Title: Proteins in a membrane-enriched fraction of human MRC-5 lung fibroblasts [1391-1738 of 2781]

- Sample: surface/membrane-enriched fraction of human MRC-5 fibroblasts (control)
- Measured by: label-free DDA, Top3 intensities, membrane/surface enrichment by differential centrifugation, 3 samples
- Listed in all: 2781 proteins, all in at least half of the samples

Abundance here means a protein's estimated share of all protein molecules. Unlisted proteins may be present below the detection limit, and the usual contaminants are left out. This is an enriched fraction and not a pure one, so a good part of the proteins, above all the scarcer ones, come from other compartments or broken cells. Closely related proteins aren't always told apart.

Rank	Gene name	Share (ppm)	Annotated in
1391	CHPF2	46	Golgi
1392	TMED3	46	endoplasmic reticulum and Golgi
1393	UQCRC1	46	mitochondrion
1394	DCUN1D3	46	cell membrane and cytoplasm
1395	TIMM23	46	mitochondrion
1396	KDELR2	45	endoplasmic reticulum and Golgi
1397	ACTR1A	45	cytoplasm and cytoskeleton
1398	SRRM2	45	nucleus
1399	PRKCSH	45	endoplasmic reticulum
1400	CLPTM1L	45	endoplasmic reticulum
1401	SMURF2	45	nucleus and cytoplasm
1402	SRSF3	45	nucleus and cytoplasm
1403	CLCN6	45	late endosome membrane
1404	GPD2	45	mitochondrion
1405	HSD17B11	45	endoplasmic reticulum and lipid droplet
1406	TSG101	45	cytoplasm and early endosome membrane
1407	HSP90AB4P	45	cytoplasm
1408	LMAN2L	44	endoplasmic reticulum and Golgi
1409	ABHD17B	44	cell membrane and recycling endosome membrane
1410	GLT8D2	44	membrane
1411	RRAGB	44	cytoplasm and lysosome
1412	SLC30A6	44	Golgi
1413	TBC1D10B	44	cytoplasm and cell membrane
1414	LAMTOR3	44	late endosome membrane
1415	DHX15	44	nucleus and nucleolus
1416	DIPK1A	44	endoplasmic reticulum
1417	UQCRC2	44	mitochondrion
1418	GLMP	44	lysosome
1419	EPB41L5	44	cytoplasm and cell junction
1420	SNAP29	44	cytoplasm and Golgi
1421	CCT5	44	cytoplasm and cytoskeleton
1422	SLC7A11	44	cell membrane and cell projection
1423	EEF1B2	43	
1424	SRSF2	43	nucleus and nucleoplasm
1425	RGS19	43	membrane
1426	TGFBR1	43	cell membrane and cell junction
1427	HNRNPA3	43	nucleus
1428	EML4	43	cytoplasm and cytoskeleton
1429	LPCAT4	43	endoplasmic reticulum
1430	TMEM179B	43	membrane
1431	RAB3GAP1	43	cytoplasm and endoplasmic reticulum
1432	RNH1	43	cytoplasm and nucleus
1433	UPF1	43	cytoplasm and p-body
1434	EXOC7	43	cytoplasm and cytosol
1435	SLC29A1	43	basolateral cell membrane and apical cell membrane
1436	TMEM237	42	membrane and cell projection
1437	TAP2	42	endoplasmic reticulum
1438	CANT1	42	endoplasmic reticulum and Golgi
1439	CFL2	42	nucleus and cytoplasm
1440	ADAR	42	cytoplasm and nucleus
1441	SLC2A10	42	endomembrane system and cytoplasm
1442	COX7A2	42	mitochondrion
1443	CORO7	42	Golgi and cytoplasmic vesicle
1444	RAB43	42	cytoplasmic vesicle and phagosome
1445	PSMC5	42	cytoplasm and nucleus
1446	IST1	42	cytoplasmic vesicle and cytoplasm
1447	SLC38A5	42	cell membrane
1448	ABCE1	42	cytoplasm and mitochondrion
1449	WBP1L	42	membrane
1450	SNRPA1	42	nucleus
1451	AP2S1	42	cell membrane and membrane
1452	HNRNPR	41	nucleus and microsome
1453	FUBP3	41	nucleus
1454	AP1B1	41	Golgi and cytoplasmic vesicle
1455	SBDS	41	cytoplasm and nucleus
1456	SCARB1	41	cell membrane and membrane
1457	RPL29	41	cytoplasm
1458	WASHC5	41	cytoplasm and cytosol
1459	EPM2A	41	cytoplasm and endoplasmic reticulum
1460	SNTB1	41	cell membrane and sarcolemma
1461	LCLAT1	40	endoplasmic reticulum
1462	ZW10	40	cytoplasm and endoplasmic reticulum
1463	EFTUD2	40	nucleus
1464	NOP58	40	nucleus and nucleolus
1465	C6orf120	40	secreted
1466	UGDH	40	
1467	AGPAT1	40	endoplasmic reticulum
1468	UBE2N	40	nucleus and cytoplasm
1469	SLC39A14	40	cell membrane and apical cell membrane
1470	NDUFA13	40	mitochondrion and nucleus
1471	PFKP	40	cytoplasm
1472	SNX27	40	early endosome membrane and cytoplasm
1473	SRP14	39	cytoplasm
1474	DCAKD	39	
1475	RAVER1	39	nucleus and cytoplasm
1476	AMIGO2	39	cell membrane and nucleus
1477	MSI2	39	cytoplasm
1478	OSBPL3	39	endoplasmic reticulum and cytoplasm
1479	COL1A2	39	secreted and extracellular space
1480	ALYREF	39	nucleus and cytoplasm
1481	PIEZO1	39	endoplasmic reticulum and cell membrane
1482	UBAC2	39	endoplasmic reticulum
1483	PRDX6	39	cytoplasm and lysosome
1484	FMNL3	39	cytoplasm and cell membrane
1485	MET	39	membrane and secreted
1486	IL13RA1	39	membrane
1487	GIT2	39	
1488	TMEM158	38	membrane
1489	NUP107	38	nucleus and nuclear pore complex
1490	RHOBTB3	38	Golgi
1491	NDUFB10	38	mitochondrion
1492	CDKN2A	38	cytoplasm and nucleus
1493	DNAJC11	38	mitochondrion
1494	MT-ATP8	38	mitochondrion
1495	B4GALT5	37	Golgi
1496	ABI1	37	cytoplasm and nucleus
1497	SNAPIN	37	membrane and cytoplasm
1498	AP1S1	37	Golgi and cytoplasmic vesicle membrane
1499	MCM4	37	nucleus and chromosome
1500	BZW1	37	
1501	ABCD1	37	peroxisome and mitochondrion
1502	NDUFA10	37	mitochondrion
1503	MYO5A	37	
1504	EIF3I	37	cytoplasm
1505	NPM3	37	nucleus and nucleolus
1506	KDELR1	37	Golgi and cytoplasmic vesicle
1507	UBR4	37	cytoplasm and cytoskeleton
1508	TSPO	37	mitochondrion
1509	POMGNT1	37	Golgi
1510	ATP9A	36	early endosome membrane and recycling endosome membrane
1511	AHCYL1	36	endoplasmic reticulum and cytoplasm
1512	CDC42BPB	36	cytoplasm and cell membrane
1513	MYL1	36	
1514	SEC24B	36	cytoplasmic vesicle and copii-coated vesicle membrane
1515	CTSC	36	lysosome
1516	CDC42SE2	36	cytoplasm and cytoskeleton
1517	FGFR1	36	cell membrane and nucleus
1518	SYNJ2BP	36	mitochondrion
1519	FERMT3	36	cell projection and podosome
1520	SLC7A2	36	cell membrane
1521	CTSA	36	lysosome
1522	H1-4	36	nucleus and chromosome
1523	ARPC5	36	cytoplasm and cytoskeleton
1524	CLCN3	35	early endosome membrane and late endosome membrane
1525	FBL	35	nucleus and nucleolus
1526	GSK3B	35	cytoplasm and nucleus
1527	CBX3	35	nucleus
1528	C1GALT1	35	membrane
1529	NEDD4	35	cytoplasm and nucleus
1530	EXOC1	35	midbody and midbody ring
1531	ALDH3B1	35	cell membrane
1532	LRPAP1	35	rough endoplasmic reticulum lumen and endoplasmic reticulum
1533	GNL3	35	nucleus and nucleolus
1534	S100A8	35	secreted and cytoplasm
1535	EFNB2	35	cell membrane and cell junction
1536	EPG5	34	cytoplasm and perinuclear region
1537	LMNB2	34	nucleus
1538	SLC25A4	34	mitochondrion and membrane
1539	VPS16	34	late endosome membrane and lysosome
1540	TVP23C/TVP23B	34	membrane
1541	DNAJC10	34	endoplasmic reticulum
1542	CACYBP	34	nucleus and cytoplasm
1543	BROX	34	nucleus
1544	SLC35F5	34	membrane
1545	AHNAK2	34	nucleus
1546	TMEM9B	34	lysosome and early endosome membrane
1547	TRIP12	34	nucleus and nucleoplasm
1548	PTPRM	34	cell membrane
1549	YWHAH	34	
1550	MFAP3	34	cell membrane
1551	MYO1D	34	cytoplasm and perikaryon
1552	WASHC4	34	early endosome
1553	PTGES3	34	cytoplasm
1554	KCNMA1	33	cell membrane
1555	PCDHGA10	33	cell membrane
1556	AGPAT3	33	endoplasmic reticulum and nucleus
1557	PSMC3	33	cytoplasm and nucleus
1558	EXTL2	33	endoplasmic reticulum and secreted
1559	EPHB3	33	cell membrane and cell projection
1560	APOO	33	mitochondrion and secreted
1561	RDH5	33	endoplasmic reticulum
1562	Q6ZSR9	33	
1563	KANK2	33	cytoplasm and mitochondrion
1564	CHSY1	33	Golgi and secreted
1565	SPATS2L	33	cytoplasm and nucleus
1566	ABHD16A	33	membrane
1567	PSMC6	33	cytoplasm and nucleus
1568	RPL36AL/RPL36A	33	cytoplasm
1569	GTPBP4	33	nucleus and nucleolus
1570	NDC1	33	nucleus and nuclear pore complex
1571	SLC43A3	33	basolateral cell membrane
1572	MYBPH	33	
1573	RPS21	32	cytoplasm and cytosol
1574	AMFR	32	endoplasmic reticulum
1575	PIMREG	32	nucleus and nucleolus
1576	THEM6	32	secreted
1577	IGF2BP2	32	nucleus and cytoplasm
1578	C4A/C4B	32	secreted and synapse
1579	CPT1A	32	mitochondrion
1580	DNAJA2	32	membrane
1581	B4GALT4	32	Golgi and secreted
1582	USE1	32	endoplasmic reticulum
1583	NDUFB8	32	mitochondrion
1584	AGA	32	lysosome
1585	ANKLE2	32	endoplasmic reticulum
1586	WDFY1	32	early endosome
1587	PRKACB	32	cytoplasm and cell membrane
1588	NDUFS1	32	mitochondrion
1589	ATP6AP1	32	endoplasmic reticulum and cytoplasmic vesicle
1590	CCNY	32	cell membrane and nucleus
1591	OCIAD1	32	endosome
1592	SF3A1	32	nucleus
1593	CDIP1	31	late endosome membrane and lysosome
1594	TNNT2	31	
1595	CYB561D2	31	endoplasmic reticulum and cytoplasmic vesicle membrane
1596	IGF1R	31	cell membrane
1597	PPP1CA	31	cytoplasm and nucleus
1598	GULP1	31	cytoplasm
1599	PEX14	31	peroxisome
1600	RAD50	31	nucleus and chromosome
1601	GPNMB	31	cell membrane and melanosome membrane
1602	ORAI1	31	cell membrane and basolateral cell membrane
1603	GPI	31	cytoplasm and secreted
1604	EXOC4	31	midbody and midbody ring
1605	WWP2	31	nucleus
1606	H1-5	31	nucleus and chromosome
1607	CSNK2A2	31	nucleus and cytoplasm
1608	MYBBP1A	31	cytoplasm and nucleus
1609	SMC4	31	nucleus and cytoplasm
1610	WASHC2A	31	early endosome membrane and cell membrane
1611	DDB1	30	cytoplasm and nucleus
1612	DDX19A	30	cytoplasm and nucleus
1613	ATG9A	30	preautophagosomal structure membrane and cytoplasmic vesicle
1614	NUP205	30	nucleus and nuclear pore complex
1615	OSTM1	30	lysosome
1616	RMC1	30	lysosome and late endosome membrane
1617	P3H1	30	endoplasmic reticulum and secreted
1618	PCDH18	30	cell membrane
1619	UBTD1	30	
1620	SNX12	30	membrane
1621	MFSD10	30	nucleus and cell membrane
1622	QPCTL	30	Golgi
1623	TMEM63B	30	cell membrane and endoplasmic reticulum
1624	FAM8A1	30	membrane
1625	CEPT1	30	endoplasmic reticulum and nucleus
1626	AGPAT5	30	endoplasmic reticulum and nucleus
1627	FARSB	30	cytoplasm
1628	ALG11	30	endoplasmic reticulum
1629	TMEM9	29	lysosome and late endosome membrane
1630	NEK7	29	nucleus and cytoplasm
1631	TMEM248	29	membrane
1632	RHBDD2	29	Golgi
1633	SMC3	29	nucleus and chromosome
1634	ITGB3	29	cell membrane and cell projection
1635	TMEM263	29	membrane
1636	CHMP2A	29	late endosome membrane and nucleus
1637	RAF1	29	cytoplasm and cell membrane
1638	MTMR1	29	cell membrane and cytoplasm
1639	TMT1A	29	lipid droplet and endoplasmic reticulum
1640	DUSP3	29	nucleus and cytoplasm
1641	S100A9	29	secreted and cytoplasm
1642	SSB	29	nucleus
1643	LOX	29	secreted and extracellular space
1644	COPS2	29	cytoplasm and nucleus
1645	PLXND1	28	cell membrane and cell projection
1646	RAB3A	28	cytoplasm and cytosol
1647	HIGD2A	28	mitochondrion
1648	RECK	28	cell membrane
1649	TMEM222	28	membrane and cell projection
1650	TNNC1	28	
1651	CD36	28	cell membrane and membrane raft
1652	TTN	28	cytoplasm and nucleus
1653	DHRS1	28	endoplasmic reticulum
1654	DNAJB14	28	endoplasmic reticulum and nucleus
1655	MDH1	28	cytoplasm and cytosol
1656	TMT1B	28	endoplasmic reticulum and lipid droplet
1657	SF3A3	28	nucleus
1658	SIGMAR1	28	nucleus and cytoplasmic vesicle
1659	ADGRG6	27	cell membrane
1660	IPO4	27	cytoplasm and nucleus
1661	MRPL23	27	mitochondrion
1662	TAX1BP3	27	cytoplasm and nucleus
1663	VPS13A	27	mitochondrion and endoplasmic reticulum
1664	HMGA1	27	nucleus and chromosome
1665	SAR1B	27	endoplasmic reticulum and Golgi
1666	RARS1	27	cytoplasm and cytosol
1667	PI4K2B	27	cytoplasm and cytosol
1668	VMA22	27	endosome and lysosome
1669	COPS5	27	cytoplasm and cytosol
1670	LRRC57	27	membrane
1671	COPS6	27	nucleus and cytoplasm
1672	TNS1	27	cell surface and cell junction
1673	MMP24OS	27	
1674	ABCB6	27	cell membrane and mitochondrion
1675	MYO9B	27	cytoplasm and cell cortex
1676	ABCF1	27	cytoplasm and nucleus
1677	NDST1	27	Golgi
1678	CSNK1G3	27	cytoplasm
1679	USP8	27	cytoplasm and nucleus
1680	MRAS	27	cell membrane
1681	SCARF2	27	membrane
1682	TMEM97	27	rough endoplasmic reticulum membrane and nucleus
1683	TMEM38B	27	endoplasmic reticulum
1684	EMP3	27	membrane
1685	SMCHD1	27	chromosome
1686	NDUFA6	26	mitochondrion
1687	FAM171A2	26	membrane
1688	TMEM185B	26	membrane
1689	TPT1	26	cytoplasm
1690	B3GALT2	26	Golgi
1691	G3BP1	26	cytoplasm and cytosol
1692	AKAP13	26	cytoplasm and cytosol
1693	HNRNPD	26	nucleus and cytoplasm
1694	HSDL1	26	mitochondrion
1695	FYTTD1	26	nucleus and nucleoplasm
1696	B4GALT1	26	Golgi and cell membrane
1697	MTA2	26	nucleus
1698	MCM2	26	nucleus and chromosome
1699	REEP3	26	endoplasmic reticulum
1700	CLCC1	26	endoplasmic reticulum
1701	EMILIN1	26	secreted and extracellular space
1702	RAB11FIP5	26	cytoplasm and recycling endosome membrane
1703	SMC2	26	nucleus and cytoplasm
1704	PAK2	26	cytoplasm and nucleus
1705	SYS1	26	Golgi
1706	EIF3G	26	cytoplasm and nucleus
1707	TGOLN2	26	cell membrane and Golgi
1708	ARHGEF28	25	cytoplasm and cell membrane
1709	FDFT1	25	endoplasmic reticulum
1710	PARK7	25	cell membrane and cytoplasm
1711	CDC42EP1	25	endomembrane system and cytoplasm
1712	SUSD6	25	membrane
1713	APRT	25	cytoplasm
1714	IGFBP7	25	secreted
1715	PSMC2	25	cytoplasm
1716	SET	25	cytoplasm and cytosol
1717	GAPVD1	25	membrane and endosome
1718	MFSD14A	25	membrane
1719	LRPPRC	25	mitochondrion and nucleus
1720	ANO4	25	cell membrane
1721	JPH2	25	cell membrane and sarcoplasmic reticulum membrane
1722	ACBD3	25	Golgi and mitochondrion
1723	PRPF6	25	nucleus and nucleoplasm
1724	TRIO	25	cytoplasm and cell projection
1725	ANKRD28	25	nucleus and nucleoplasm
1726	VAC14	25	endosome membrane and microsome membrane
1727	SF3B2	25	nucleus
1728	LLGL1	24	early endosome membrane and Golgi
1729	AFG3L2	24	mitochondrion
1730	MGRN1	24	early endosome and cytoplasm
1731	LIN7C	24	cell membrane and basolateral cell membrane
1732	BID	24	cytoplasm and mitochondrion
1733	LMO7	24	
1734	FZD6	24	membrane and cell membrane
1735	TWF1	24	cytoplasm and cytoskeleton
1736	COPS7A	24	cytoplasm and nucleus
1737	EIF5A/EIF5AL1	24	cytoplasm and nucleus
1738	AK5	24	cytoplasm